## Neurospora crassa Thioredoxin reductase (cys-9) [P51978]

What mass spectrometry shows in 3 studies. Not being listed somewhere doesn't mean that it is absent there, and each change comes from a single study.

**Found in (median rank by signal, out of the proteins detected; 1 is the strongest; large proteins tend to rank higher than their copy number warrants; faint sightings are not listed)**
cultured cells; no. 530 of 3200 (2 studies, 450 to 610)
conidia; no. 830 of 3600 (1 study)
mycelium; no. 1200 of 3600 (1 study)